**Auranofin versus untreated human A375 melanoma cells**

A375 melanoma cells were treated for 48 h with auranofin at a concentration killing about half the cells, and compared with untreated cells. Auranofin is a gold-containing antirheumatic drug. It inhibits the selenoenzyme thioredoxin reductase 1, causing oxidative stress.

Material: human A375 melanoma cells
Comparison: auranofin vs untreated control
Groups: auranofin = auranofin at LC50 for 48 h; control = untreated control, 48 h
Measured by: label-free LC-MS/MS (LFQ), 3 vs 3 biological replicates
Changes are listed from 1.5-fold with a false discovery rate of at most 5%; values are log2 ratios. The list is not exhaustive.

Of 3974 proteins tested, 75 were higher and 92 lower in “auranofin” than in “control”.

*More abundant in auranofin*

| symbol | description | log2 fold change | same direction in |
| --- | --- | --- | --- |
| HMOX1 | Heme oxygenase 1 | +11.9 | 3/3 |
| SRXN1 | Sulfiredoxin-1 | +3.9 | 3/3 |
| AKR1C2 | Aldo-keto reductase family 1 member C2 | +2.5 | 3/3 |
| AKR1C3 | Aldo-keto reductase family 1 member C3 | +2.4 | 3/3 |
| HSPA1B/HSPA1A | Heat shock 70 kDa protein 1B | +2.3 | 3/3 |
| SQSTM1 | Sequestosome-1 | +2.0 | 3/3 |
| DSG2 | Desmoglein-2 | +1.6 | 3/3 |
| MCFD2 | Multiple coagulation factor deficiency protein 2 | +1.6 | 3/3 |
| PRORP | Mitochondrial ribonuclease P catalytic subunit | +1.6 | 2/2 |
| MAP1B | Microtubule-associated protein 1B | +1.6 | 3/3 |
| MGST1 | Microsomal glutathione S-transferase 1 | +1.4 | 3/3 |
| DNAJB4 | DnaJ homolog subfamily B member 4 | +1.4 | 3/3 |
| ASB6 | Ankyrin repeat and SOCS box protein 6 | +1.3 | 3/3 |
| KYNU | Kynureninase | +1.2 | 3/3 |
| EPHX1 | Epoxide hydrolase 1 | +1.2 | 3/3 |
| HTATIP2 | Protein HTATIP2 | +1.1 | 3/3 |
| TIMP1 | Metalloproteinase inhibitor 1 | +1.1 | 3/3 |
| TMEM209 | Transmembrane protein 209 | +1.1 | 2/2 |
| VIPAS39 | Spermatogenesis-defective protein 39 homolog | +1.1 | 2/2 |
| S100A2 | Protein S100-A2 | +1.0 | 3/3 |
| DIP2B | Disco-interacting protein 2 homolog B | +1.0 | 3/3 |
| SPAG1 | Sperm-associated antigen 1 | +1.0 | 3/3 |
| LPXN | Leupaxin | +1.0 | 3/3 |
| SF3B4 | Splicing factor 3B subunit 4 | +1.0 | 3/3 |
| POLR2A | DNA-directed RNA polymerase II subunit RPB1 | +1.0 | 3/3 |
| FERMT1 | Fermitin family homolog 1 | +1.0 | 3/3 |
| CMAS | N-acylneuraminate cytidylyltransferase | +1.0 | 3/3 |
| GSR | Glutathione reductase, mitochondrial | +1.0 | 3/3 |
| CD70 | CD70 antigen | +0.9 | 3/3 |
| FHL2 | Four and a half LIM domains protein 2 | +0.9 | 3/3 |
| TXNRD1 | Thioredoxin reductase 1, cytoplasmic | +0.9 | 3/3 |
| EEF1A2 | Elongation factor 1-alpha 2 | +0.9 | 3/3 |
| MVP | Major vault protein | +0.9 | 3/3 |
| TAP2 | Antigen peptide transporter 2 | +0.9 | 3/3 |
| G6PD | Glucose-6-phosphate 1-dehydrogenase | +0.8 | 3/3 |
| SH3KBP1 | SH3 domain-containing kinase-binding protein 1 | +0.8 | 3/3 |
| EHD3 | EH domain-containing protein 3 | +0.8 | 3/3 |
| CAV1 | Caveolin-1 | +0.8 | 3/3 |
| BLVRB | Flavin reductase (NADPH) | +0.8 | 3/3 |
| HSPA6/HSPA7 | Heat shock 70 kDa protein 6 | +0.8 | 3/3 |
| VDAC2 | Non-selective voltage-gated ion channel VDAC2 | +0.8 | 3/3 |
| TFRC | Transferrin receptor protein 1 | +0.8 | 3/3 |
| MYO1B | Unconventional myosin-Ib | +0.8 | 3/3 |
| GFPT1 | Glutamine--fructose-6-phosphate aminotransferase [isomerizing] 1 | +0.8 | 3/3 |
| MRPL24 | Large ribosomal subunit protein uL24m | +0.8 | 3/3 |
| FLNB | Filamin-B | +0.7 | 3/3 |
| CD55 | Complement decay-accelerating factor | +0.7 | 3/3 |
| HMGA2 | High mobility group protein HMGI-C | +0.7 | 3/3 |
| AKR1B1 | Aldo-keto reductase family 1 member B1 | +0.7 | 3/3 |
| ALDOC | Fructose-bisphosphate aldolase C | +0.7 | 3/3 |
| PPIF | Peptidyl-prolyl cis-trans isomerase F, mitochondrial | +0.7 | 3/3 |
| SPCS1 | Signal peptidase complex subunit 1 | +0.7 | 3/3 |
| VDAC3 | Non-selective voltage-gated ion channel VDAC3 | +0.7 | 3/3 |
| WBP2 | WW domain-binding protein 2 | +0.7 | 3/3 |
| TES | Testin | +0.7 | 3/3 |
| TMCO1 | Calcium load-activated calcium channel | +0.7 | 3/3 |
| LDLR | Low-density lipoprotein receptor | +0.7 | 3/3 |
| GHITM | Growth hormone-inducible transmembrane protein | +0.7 | 3/3 |
| ZNF622 | Cytoplasmic 60S subunit biogenesis factor ZNF622 | +0.7 | 3/3 |
| PIR | Pirin | +0.7 | 3/3 |
| ATP6V0D1 | V-type proton ATPase subunit d 1 | +0.7 | 3/3 |
| IRS2 | Insulin receptor substrate 2 | +0.7 | 3/3 |
| PLP2 | Proteolipid protein 2 | +0.6 | 3/3 |
| DNPEP | Aspartyl aminopeptidase | +0.6 | 3/3 |
| REEP5 | Receptor expression-enhancing protein 5 | +0.6 | 3/3 |
| CTSL | Procathepsin L | +0.6 | 3/3 |
| NDRG1 | Protein NDRG1 | +0.6 | 3/3 |
| AHNAK | Neuroblast differentiation-associated protein AHNAK | +0.6 | 3/3 |
| IRF2BP2 | Interferon regulatory factor 2-binding protein 2 | +0.6 | 3/3 |
| DDX39A | ATP-dependent RNA helicase DDX39A | +0.6 | 3/3 |
| UGDH | UDP-glucose 6-dehydrogenase | +0.6 | 3/3 |
| GPAT3 | Glycerol-3-phosphate acyltransferase 3 | +0.6 | 3/3 |
| DUSP3 | Dual specificity protein phosphatase 3 | +0.6 | 3/3 |
| HSPH1 | Heat shock protein 105 kDa | +0.6 | 3/3 |
| FOSL1 | Fos-related antigen 1 | +0.6 | 3/3 |

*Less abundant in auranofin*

| gene | name | log2 fold change | same direction in |
| --- | --- | --- | --- |
| SERPINA3 | Alpha-1-antichymotrypsin | -3.3 | 3/3 |
| H2AC6/H2AC25/H2AC4 | Histone H2A type 1-C | -2.1 | 2/2 |
| PPAT | Amidophosphoribosyltransferase | -1.7 | 3/3 |
| GPX1 | Glutathione peroxidase 1 | -1.7 | 3/3 |
| L2HGDH | L-2-hydroxyglutarate dehydrogenase, mitochondrial | -1.6 | 2/2 |
| NDE1 | Nuclear distribution protein nudE homolog 1 | -1.6 | 2/2 |
| SUN2 | SUN domain-containing protein 2 | -1.5 | 3/3 |
| NDC80 | Kinetochore protein NDC80 homolog | -1.5 | 3/3 |
| INPP5F | Phosphatidylinositide phosphatase SAC2 | -1.4 | 3/3 |
| CSPG4 | Chondroitin sulfate proteoglycan 4 | -1.3 | 3/3 |
| SOX5 | Transcription factor SOX-5 | -1.3 | 3/3 |
| PDCD4 | Programmed cell death protein 4 | -1.3 | 3/3 |
| SLC4A7 | Sodium bicarbonate cotransporter 3 | -1.2 | 3/3 |
| PTPMT1 | Phosphatidylglycerophosphatase and protein-tyrosine phosphatase 1 | -1.2 | 2/2 |
| DDX51 | ATP-dependent RNA helicase DDX51 | -1.2 | 3/3 |
| LOXL4 | Lysyl oxidase homolog 4 | -1.2 | 3/3 |
| ITPRID2 | Protein ITPRID2 | -1.2 | 3/3 |
| CAT | Catalase | -1.1 | 3/3 |
| H1-10 | Histone H1.10 | -1.1 | 3/3 |
| ECE1 | Endothelin-converting enzyme 1 | -1.1 | 3/3 |
| ERO1B | ERO1-like protein beta | -1.1 | 3/3 |
| COA7 | Cytochrome c oxidase assembly factor 7 | -1.1 | 2/2 |
| MRRF | Ribosome-recycling factor, mitochondrial | -1.1 | 3/3 |
| CTAG1A | Cancer/testis antigen 1 | -1.1 | 3/3 |
| UBE4B | Ubiquitin conjugation factor E4 B | -1.0 | 3/3 |
| PBXIP1 | Pre-B-cell leukemia transcription factor-interacting protein 1 | -1.0 | 3/3 |
| ATF7IP | Activating transcription factor 7-interacting protein 1 | -1.0 | 3/3 |
| EIF4A2 | Eukaryotic initiation factor 4A-II | -1.0 | 3/3 |
| HELLS | Lymphoid-specific helicase | -1.0 | 3/3 |
| SLC26A2 | Sulfate transporter | -1.0 | 3/3 |
| MPST | 3-mercaptopyruvate sulfurtransferase | -1.0 | 3/3 |
| VGF | Neurosecretory protein VGF | -1.0 | 3/3 |
| MZT2A | Mitotic-spindle organizing protein 2A | -1.0 | 3/3 |
| ABHD11 | sn-1-specific diacylglycerol lipase ABHD11 | -1.0 | 3/3 |
| FANCI | Fanconi anemia group I protein | -1.0 | 3/3 |
| POLD1 | DNA polymerase delta catalytic subunit | -0.9 | 3/3 |
| RELL1 | RELT-like protein 1 | -0.9 | 3/3 |
| S100B | Protein S100-B | -0.9 | 3/3 |
| STMN1 | Stathmin | -0.9 | 3/3 |
| TYMS | Thymidylate synthase | -0.9 | 3/3 |
| GABARAPL2 | Gamma-aminobutyric acid receptor-associated protein-like 2 | -0.9 | 3/3 |
| ALDH1A3 | Retinaldehyde dehydrogenase 3 | -0.9 | 3/3 |
| SPIN1 | Spindlin-1 | -0.9 | 3/3 |
| COQ8B | Atypical kinase COQ8B, mitochondrial | -0.9 | 3/3 |
| TNS3 | Tensin-3 | -0.9 | 3/3 |
| NCK1 | SH2/SH3 adapter protein NCK1 | -0.9 | 3/3 |
| HLA-DRB1 | HLA class II histocompatibility antigen, DRB1 beta chain | -0.8 | 3/3 |
| PTGES2 | Prostaglandin E synthase 2 | -0.8 | 3/3 |
| HLA-DRA | HLA class II histocompatibility antigen, DR alpha chain | -0.8 | 3/3 |
| ANP32E | Acidic leucine-rich nuclear phosphoprotein 32 family member E | -0.8 | 3/3 |
| CBS | Cystathionine beta-synthase | -0.8 | 3/3 |
| FBXL18 | F-box/LRR-repeat protein 18 | -0.8 | 3/3 |
| KIF22 | Kinesin-like protein KIF22 | -0.8 | 3/3 |
| SHMT1 | Serine hydroxymethyltransferase, cytosolic | -0.8 | 3/3 |
| OAT | Ornithine aminotransferase, mitochondrial | -0.8 | 3/3 |
| CHMP2A | Charged multivesicular body protein 2a | -0.8 | 3/3 |
| IPO4 | Importin-4 | -0.8 | 3/3 |
| GNAS | Guanine nucleotide-binding protein G(s) subunit alpha isoforms short | -0.8 | 3/3 |
| ISG20 | Interferon-stimulated gene 20 kDa protein | -0.8 | 3/3 |
| SUGP2 | SURP and G-patch domain-containing protein 2 | -0.7 | 3/3 |
| POLD2 | DNA polymerase delta subunit 2 | -0.7 | 3/3 |
| H2BC21/H2BC11/H2BC3/… | Histone H2B type 2-E | -0.7 | 3/3 |
| AQR | RNA helicase aquarius | -0.7 | 3/3 |
| DHFR | Dihydrofolate reductase | -0.7 | 3/3 |
| CFAP36 | Cilia- and flagella-associated protein 36 | -0.7 | 3/3 |
| SNX5 | Sorting nexin-5 | -0.7 | 3/3 |
| UHRF1 | E3 ubiquitin-protein ligase UHRF1 | -0.7 | 3/3 |
| ATP13A1 | Endoplasmic reticulum transmembrane helix translocase | -0.7 | 3/3 |
| MIPEP | Mitochondrial intermediate peptidase | -0.7 | 3/3 |
| HMGN1 | Non-histone chromosomal protein HMG-14 | -0.7 | 3/3 |
| GATD3 | Glutamine amidotransferase-like class 1 domain-containing protein 3, mitochondrial | -0.7 | 3/3 |
| HSBP1 | Heat shock factor-binding protein 1 | -0.7 | 3/3 |
| CTSZ | Cathepsin Z | -0.7 | 3/3 |
| NFYC | Nuclear transcription factor Y subunit gamma | -0.7 | 3/3 |
| H1-0 | Histone H1.0 | -0.7 | 3/3 |
| RAB1B | Ras-related protein Rab-1B | -0.7 | 3/3 |
| TIMM8B | Mitochondrial import inner membrane translocase subunit Tim8 B | -0.7 | 3/3 |
| MPG | DNA-3-methyladenine glycosylase | -0.7 | 3/3 |
| CADM1 | Cell adhesion molecule 1 | -0.7 | 3/3 |
| SPATS2L | SPATS2-like protein | -0.7 | 3/3 |
| H2AZ2/H2AZ1 | Histone H2A.V | -0.7 | 3/3 |
| DUT | Deoxyuridine 5'-triphosphate nucleotidohydrolase, mitochondrial | -0.7 | 3/3 |
| H1-4 | Histone H1.4 | -0.6 | 3/3 |
| ASNS | Asparagine synthetase [glutamine-hydrolyzing] | -0.6 | 3/3 |
| HSPBP1 | Hsp70-binding protein 1 | -0.6 | 3/3 |
| CPD | Carboxypeptidase D | -0.6 | 3/3 |
| TSG101 | Tumor susceptibility gene 101 protein | -0.6 | 3/3 |
| H2BC14 | Histone H2B type 1-M | -0.6 | 3/3 |
| SH3BGRL3 | SH3 domain-binding glutamic acid-rich-like protein 3 | -0.6 | 3/3 |
| HMGB2 | High mobility group protein B2 | -0.6 | 3/3 |
| GNG12 | Guanine nucleotide-binding protein G(I)/G(S)/G(O) subunit gamma-12 | -0.6 | 3/3 |
| COASY | Bifunctional coenzyme A synthase | -0.6 | 3/3 |

Increases are led by NRF2 targets, including HMOX1, SRXN1, AKR1C2, AKR1C3, MGST1, EPHX1 and glutathione reductase, along with inducible HSP70 and SQSTM1. The extreme HMOX1 fold reflects near-undetectable levels in untreated cells. Some decreases in proliferation-related proteins are shared with other cytotoxic drugs.